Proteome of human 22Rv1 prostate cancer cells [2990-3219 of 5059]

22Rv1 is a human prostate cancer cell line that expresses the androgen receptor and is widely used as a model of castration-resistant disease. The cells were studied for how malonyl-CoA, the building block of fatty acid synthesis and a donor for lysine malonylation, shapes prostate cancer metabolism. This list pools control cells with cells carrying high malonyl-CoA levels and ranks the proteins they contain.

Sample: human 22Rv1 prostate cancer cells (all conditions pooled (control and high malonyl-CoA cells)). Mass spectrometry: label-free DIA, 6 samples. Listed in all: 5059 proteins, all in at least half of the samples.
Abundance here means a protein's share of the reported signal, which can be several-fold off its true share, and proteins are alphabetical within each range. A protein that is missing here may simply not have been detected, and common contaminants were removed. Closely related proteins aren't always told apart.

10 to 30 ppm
AASDHPPT
ABCB6
ABHD16A
ACSS2
ADAM10
AGMAT
ALG1
ALG2
ALG5
ANKLE2
ANKRD28
ARHGEF16
ARL6IP4
ARMC10
ATG9A
ATP1B1
ATP6V1C1
BAX
BET1
BOLA3
BTF3L4
BUD23
C2orf49
CASC3
CBL
CDC27
CEBPB
CEPT1
CHID1
CIP2A
CMTR1
CNOT10
CNOT2
CNOT9
COQ8B
CPSF4
CRK
CRMP1
CSNK1E/CSNK1D
CTTNBP2NL
CUTA
CWC27
DCAF1
DCP1A
DERA
DHRS3
DHX33
DNAAF10
DNAJB4
DNAJC17
DOCK5
DPH5
DPM3
EDC3
EHMT1
EIF2D
EPB41
ERGIC2
EXOC2
FAM107B
FAM136A
FANCD2
FASTKD2
FKBP14
FNBP1L
FOXRED1
FYTTD1
GAMT
GCAT
GID8
GINS1
GIPC3
GIT1
GLOD4
GNA11
GNAI1
GNB4
GOLGA5
GPX4
GRAMD2B
GRIPAP1
GSTZ1
GTF2H2/GTF2H2C
GTPBP10
GYG1
HAUS6
HBS1L
HECTD1
HERPUD1
HINT3
HIRIP3
HMG20A
HMGN3
HS2ST1
IFRD1
IGF2BP2
INTS6
IVD
KCMF1
KDELR1
KLC4
KRI1
KRR1
LANCL2
LETMD1
LPCAT3
LPL
LYRM7
MAGT1
MAN1A2
MAPK3
MCM3AP
MECR
MED12
MPC2
MRPL16
MRPL2
MRPL32
MRPL55
MSH3
MSRA
MTMR1
MTPAP
MTR
MYADM
MYO15B
NCK1
NDUFS7
NEDD4L
NES
NIPSNAP3A
NOL8
NR3C1
NSL1
ODR4
ORMDL2/ORMDL1
OS9
PAK4
PAN3
PARP2
PBX1
PDCD2L
PDE12
PEX14
PFDN1
PFKFB2
PLCD3
PLPBP
PMVK
POLD3
POLR1B
POU2F1/POU2F3/POU2F2
PPIL2
PPIL3
PPIP5K2
PPP1R9B
PRPF39
PRSS21
PSMG3
PTGR3
PTPN12
PUM2
PURB
QDPR
RAB3A
RABL6
RAD23A
RANBP9
RBFOX2/RBFOX1
RBM22
RDH10
RFTN1
RHOT1
RPS6KA4
RPS6KB2
RTN4IP1
SAMD4B
SCO2
SCRIB
SDAD1
SLC33A1
SLC39A14
SLC44A1
SLC44A2
SLFN5
SMYD2
SNAPIN
SPAG7
SPATS2
SPNS1
SRI
STK38
SYF2
SYNJ2BP
TAB2
TAF10
TAX1BP3
TBC1D10A
TBCE
TCF12
TELO2
THG1L
THUMPD3
TIMELESS
TMEM70
TMEM97
TMSB10
TNPO2
TNS3
TRIP11
TTI1
UBAC1
UBAP2
UBE2H
UBE2Z
UBFD1
UBL4A
UBR7
UBXN4
UPF3B
UQCC2
URI1
UTP3
UTRN
VPS28
WASHC2C/WASHC2A
WDR11
YME1L1
ZC3H13
ZMYM4